## Mus musculus Ctbs, Di-N-acetylchitobiase [Q8R242]

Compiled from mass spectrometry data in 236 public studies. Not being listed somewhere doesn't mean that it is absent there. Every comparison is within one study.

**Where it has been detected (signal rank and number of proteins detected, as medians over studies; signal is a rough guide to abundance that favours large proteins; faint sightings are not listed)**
- urine; rank 66 of 500 (8 studies, middle half 46 to 76)
- ascites; rank 290 of 1500 (2 studies, 280 to 300)
- blood serum; rank 280 of 840 (3 studies, 160 to 460)
- cerebrospinal fluid; rank 480 of 1800 (5 studies, 260 to 600)
- seminal vesicle fluid; rank 270 of 530 (2 studies, 75 to 470)
- dorsal root ganglion macrophages; rank 540 of 1900 (1 study)
- blood plasma; rank 410 of 960 (7 studies, 250 to 530)
- amniotic fluid; rank 320 of 530 (1 study)
- bronchoalveolar lavage fluid; rank 670 of 1900 (2 studies, 450 to 890)
- pancreatic islets; rank 1600 of 8400 (3 studies, 1500 to 2000)
- liver sinusoidal endothelial cells; rank 1500 of 6500 (1 study)
- nucleus pulposus; rank 1200 of 4300 (1 study)
- podocytes; rank 1600 of 7400 (1 study)
- reprogrammed hepatocytes; rank 1200 of 3800 (1 study)
- microglia; rank 1700 of 6000 (9 studies, middle half 1100 to 2600)
- splenic red pulp macrophages; rank 1800 of 6400 (1 study)
- synovial fluid; rank 990 of 2000 (1 study)
- visceral adipose tissue; rank 2000 of 6300 (2 studies, 960 to 3000)
- alveolar macrophages; rank 1600 of 4000 (1 study)
- macrophages; rank 1900 of 5500 (2 studies, 1700 to 2100)
- liver endothelial cells; rank 1700 of 4100 (1 study)
- dorsal root ganglion; rank 2300 of 7600 (2 studies, 960 to 3600)
- mast cells; rank 2200 of 6600 (1 study)
- forearm bone; rank 2300 of 6400 (1 study)
- brain endothelial cells; rank 2000 of 4900 (2 studies, 1500 to 2600)
- calvaria; rank 2000 of 4600 (1 study)
- bone marrow-derived macrophages; rank 2300 of 6200 (7 studies, 850 to 3500)
- subcutaneous adipose tissue; rank 2300 of 6200 (2 studies, 1500 to 3100)
- femur; rank 2400 of 6200 (1 study)
- pelvis; rank 2400 of 6100 (1 study)
- Hoxb8-derived macrophages; rank 2200 of 5100 (2 studies, 1900 to 2600)
- N9 microglia; rank 2500 of 6300 (1 study)
- kidney tubules; rank 2500 of 6100 (2 studies)
- bone marrow neutrophils; rank 2100 of 4000 (3 studies, 1100 to 2200)
- peritoneal mast cells; rank 2300 of 4700 (1 study)
- lung neutrophils; rank 2100 of 4000 (2 studies, 1700 to 2500)
- sciatic nerve; rank 2800 of 7000 (3 studies, 2400 to 3900)
- epididymal white adipose tissue; rank 2500 of 5500 (4 studies, 1600 to 3000)
- bone marrow; rank 2900 of 7600 (2 studies, 2900 to 3000)
- J774A.1 cells; rank 2600 of 5900 (1 study)
- blood basophils; rank 2100 of 3700 (1 study)
- cultured microglia; rank 2900 of 7000 (1 study)
- gonadal white adipocytes; rank 3100 of 7600 (1 study)
- saliva; rank 1900 of 2700 (1 study)
- spinal cord macrophages; rank 3300 of 8400 (1 study)
- preosteoclasts; rank 2700 of 5600 (1 study)
- blood myeloid cells; rank 2800 of 6000 (1 study)
- sperm; rank 2500 of 4600 (2 studies, 2000 to 3000)
- spleen; rank 3200 of 7400 (6 studies, 2300 to 5400)
- Hoxb8-derived neutrophils; rank 2300 of 3900 (1 study)
- skin fibroblasts; rank 2700 of 5400 (1 study)
- lung fibroblasts; rank 3100 of 7100 (1 study)
- leukemia stem cells; rank 2900 of 6100 (2 studies, 1100 to 4700)
- kidney; rank 2900 of 5800 (17 studies, middle half 2400 to 3100)
- Hepa 1-6 cells; rank 3300 of 7800 (1 study)
- Th17 cells; rank 3000 of 6000 (1 study)
- astrocytes; rank 3300 of 6800 (2 studies, 2700 to 3800)
- spinal cord stem cell cultures; rank 3500 of 7700 (1 study)
- RAW264.7 cells; rank 2900 of 5100 (4 studies, 1300 to 3300)
- forebrain; rank 3600 of 7600 (1 study)
- subcutaneous white adipose tissue; rank 3200 of 6100 (3 studies, 3100 to 3400)
- lineage-negative bone marrow cells; rank 2600 of 4000 (1 study)
- lung; rank 3600 of 7400 (6 studies, 870 to 5300)
- gonadal adipose tissue; rank 3300 of 6400 (1 study)
- AML cells; rank 3100 of 5600 (1 study)
- cortex; rank 3400 of 6700 (1 study)
- hematopoietic progenitor cells; rank 3500 of 6600 (1 study)
- brown adipose tissue; rank 3600 of 7000 (2 studies, 3500 to 3700)
- CD8+ T cells; rank 3800 of 7700 (3 studies, 1100 to 3900)
- liver; rank 3400 of 6000 (31 studies, middle half 3100 to 4000)
- colon epithelial cells; rank 3800 of 7300 (2 studies, 3600 to 4000)
- heart; rank 3400 of 6000 (3 studies, 3400 to 3700)
- cerebral cortex; rank 3700 of 7000 (3 studies, 3100 to 3800)
- cortical astrocytes; rank 3600 of 6500 (1 study)
- hippocampus; rank 3700 of 7000 (4 studies, 3200 to 5800)
- T cells; rank 3900 of 7400 (1 study)
- BV-2 cells; rank 4100 of 8100 (1 study)
- pancreatic cancer cells; rank 3900 of 7100 (1 study)
- hepatoma cells; rank 4300 of 8600 (1 study)
- pericytes; rank 3300 of 5000 (1 study)
- aorta; rank 3300 of 4800 (1 study)
- cardiac outflow tract; rank 3700 of 6200 (1 study)
- spermatocytes; rank 4000 of 7000 (1 study)
- calvarial osteoblasts; rank 3300 of 4800 (1 study)
- LLC cells; rank 3500 of 5500 (1 study)
- ovary; rank 4000 of 6900 (2 studies, 3400 to 4700)
- kidney glomerulus; rank 4600 of 8800 (1 study)
- tenocytes; rank 3800 of 6200 (1 study)
- peritoneal macrophages; rank 4100 of 6800 (1 study)
- MH22a cells; rank 3900 of 6300 (1 study)
- small cell lung cancer cells; rank 3800 of 5700 (1 study)
- large intestine; rank 4300 of 7300 (1 study)
- brain; rank 4100 of 6800 (8 studies, middle half 4000 to 4900)
- immortalized bone marrow-derived macrophages; rank 3700 of 5400 (2 studies, 3000 to 4400)
- Th2 cells; rank 4300 of 7200 (2 studies, 3700 to 5000)
- cytotoxic T cells; rank 4300 of 6800 (2 studies, 3900 to 4600)
- spermatogonia; rank 4400 of 7300 (1 study)
- glomeruli; rank 5100 of 9700 (1 study)
- IMG microglial cells; rank 4800 of 7700 (2 studies, 4100 to 5500)
- embryonic fibroblasts; rank 4700 of 7300 (4 studies, 4600 to 5300)
- intestinal epithelial cells; rank 4700 of 7300 (1 study)
- skeletal muscle; rank 4900 of 7500 (2 studies, 4300 to 5600)
- colon; rank 4900 of 7500 (3 studies, 3200 to 5300)
- round spermatids; rank 4800 of 7000 (1 study)
- B cells; rank 5000 of 7500 (1 study)
- ML-1 cells; rank 4800 of 7000 (1 study)
- thalamus; rank 5600 of 8800 (1 study)
- striatum; rank 5500 of 8300 (2 studies, 5100 to 5900)
- thoracic aorta; rank 5500 of 7900 (1 study)
- blood progenitor cells; rank 5600 of 8300 (1 study)
- testis; rank 5800 of 8600 (3 studies, 5000 to 5900)
- mammary xenograft tumor (Homo sapiens with Mus musculus); rank 5700 of 8100 (1 study)

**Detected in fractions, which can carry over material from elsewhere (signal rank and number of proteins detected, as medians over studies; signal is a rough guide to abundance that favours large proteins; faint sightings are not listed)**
- 8661 pancreatic cancer cells, culture medium; rank 210 of 2600 (1 study)
- 9091 pancreatic cancer cells, culture medium; rank 240 of 2700 (1 study)
- brain endothelial cells, culture medium; rank 250 of 2000 (1 study)
- blood serum, glycoprotein enrichment; rank 170 of 600 (1 study)
- embryonic fibroblasts, culture medium; rank 370 of 2300 (2 studies, 300 to 440)
- pancreatic cancer cells, culture medium; rank 440 of 2800 (1 study)
- MC38 cells, culture medium; rank 520 of 1800 (1 study)
- primary hepatocytes, culture medium; rank 810 of 2900 (1 study)
- brain endothelial cells, extracellular vesicles; rank 1100 of 4900 (1 study)
- bone marrow neutrophils, neutrophil extracellular traps; rank 1400 of 4600 (1 study)
- bone marrow, membranes; rank 2000 of 8900 (1 study)
- brain microvessels, microvascular fragments; rank 2500 of 9100 (1 study)

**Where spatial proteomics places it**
- lysosome; kidney, E14TG2a cells

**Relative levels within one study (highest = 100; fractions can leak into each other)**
- kidney 100, liver 50, brain 49
- lung 100, kidney 26
- cultured microglia 100, BV-2 cells 46, microglia 39
- kidney 100, bone marrow 67, spleen 67, subcutaneous white adipose tissue 60, down to brain 16
- sciatic nerve 100, dorsal root ganglion 20, dorsal spinal cord 13
- fractions of 4T1 cells: motile vesicles 100, 2800 g pellet 11, blebbisomes 7, large extracellular vesicles 4, down to small extracellular vesicles 2

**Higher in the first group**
- TLR9 ligand added vs none, in Rock1 knockout B cells stimulated with anti-IgM and anti-CD40 — splenic CD23+ B cells from mice, purified and stimulated in vitro — 1.4x (n=4)
- 18 months vs 3 months of age, A30P transgenic — cerebrospinal fluid of mice — 1.6x (n=6)
- pexidartinib (PLX3397) microglia depletion vs untreated control — cerebrospinal fluid of 3-month-old C57BL/6J mice — 2.2x (n=9)
- lysolecithin lesion at 7 dpi vs no injection — corpus callosum of mice — 1.8x (n=4)
- medium from Atg7 knockout adipocytes vs medium from wild type adipocytes, both on high-fat diet — medium conditioned for 24 h by gonadal white adipose tissue adipocytes from high-fat-diet-fed mice — 1.5x (n=4)
- day 4 neutrophils vs day 0 progenitors, control cells — neutrophils differentiated from mouse Hoxb8 cells for 4 days vs mouse Hoxb8 cell-derived progenitors, before differentiation — 6.2x (n=3)
- AEP knockout vs wild type — kidney lysosomal fractions of mice — 2.8x (n=3)
- C26 tumour-bearing cachexia vs PBS control, both vehicle-treated — liver of adult male CD2F1 mice — 1.6x (n=4)
- 450 mOsm/l medium vs 350 mOsm/l control, both at 37 °C — quiescent primary lung fibroblasts from mice, grown to confluence in culture — 1.3x (n=2)
- IgE and IL-4 vs untreated — cultured primary mouse mast cells — 1.9x (n=4)
- IL-4 and IL-33 vs untreated — cultured primary mouse mast cells — 1.5x (n=4)
- IgE, IL-4 and IL-33 vs untreated — cultured primary mouse mast cells — 1.6x (n=4)
- postnatal day 15 vs day 10 — oocytes isolated from mouse ovaries — 2.1x (n=6)
- cerulein-induced acute pancreatitis vs sham — pancreas of mice — 1.6x (n=6)
- zygotene vs leptotene spermatocytes — sorted male germ cells from mouse testis — 2.8x (n=3)
- 8 weeks vs 4 weeks of age — spleen of C57BL/6J mice — 1.5x (n=10)

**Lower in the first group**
- trametinib plus nintedanib (3 days) vs untreated — secreted proteins in concentrated culture supernatant of mouse 9091 pancreatic cancer cells — 5.8x (n=3)
- trametinib plus nintedanib (7 days) vs untreated — secreted proteins in concentrated culture supernatant of mouse 9091 pancreatic cancer cells — 3.7x (n=3)
- day 17 vs day 15 — amniotic fluid of mouse fetuses — 3.1x (n=3)
- LPS (4 h) vs saline — top7-abundant-protein-depleted plasma of C57BL/6J mice — 1.9x (n=3)
- LPS (10 ng/ml, 24 h) vs untreated — bone marrow-derived macrophages differentiated in vitro with M-CSF from C57BL/6J mice — 1.6x (n=4)
- ischemia-reperfusion injury vs sham, both on methionine-deprived diet — kidney of male mice — 1.9x (n=3)
- DEN-induced tumor vs saline-treated liver — mitochondria isolated from liver of adult C3H/HeJ mice — 2.7x (n=8)
- 4 weeks vs 1 week of age — liver of C57BL/6J mice — 2.6x (n=10)
- hepatocyte Tsc1 knockout with RagA GTP vs wild type — livers of adult female mice after 24 h fasting — 1.5x (n=4)
- p62 T352A knock-in vs p62 wild type, both with hepatocyte Atg7 knockout — cytoplasmic fraction of livers from 3-month-old C57BL/6 mice — 2.5x
- APP NL-G-F knock-in vs wild type, 12 months old — CD11b-positive microglia isolated from cerebrum of mice — 1.8x (n=3)
- CpG vs mock — MutuDC dendritic cell line from mouse — 1.9x (n=3)

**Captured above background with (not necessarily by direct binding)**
- LysoTag lysosome IP vs mock IP, wild-type VPS35 — anti-HA pull-downs from immortalized mouse embryonic fibroblasts — 38x (n=6)
- LysoTag lysosome IP vs mock IP, VPS35 D620N — anti-HA pull-downs from immortalized mouse embryonic fibroblasts — 43x (n=6)
- LysoTag lysosome IP vs mock IP — anti-HA pull-downs from homozygous VPS35 D620N knock-in mouse embryonic fibroblasts — 15x (n=6)
- HRP-coated E. coli phagosome labeling vs unlabeled E. coli control — phagosome lumen proximity-labeling pull-downs from immortalized mouse bone marrow-derived macrophages — quantified only in HRP E. coli (n=3)
- LysoTag (L+) lysosome IP vs control (L-) IP — lysosome immunoprecipitates from liver of adult mice — 110x (n=3)

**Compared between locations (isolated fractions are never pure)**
- MoVes vs small EVs — extracellular vesicles from mouse 4T1 breast cancer cells — 46x higher (n=3)
- MoVes vs large EVs — extracellular vesicles from mouse 4T1 breast cancer cells — 20x higher (n=3)
- isolated brain endothelial cells vs full brain tissue — Mus musculus — 4.7x higher (n=4)
- kidney vs brain — Mus musculus — 2x higher (n=2)
- sorted mast cells vs total peritoneal exudate cells — Mus musculus — 5x higher (n=6)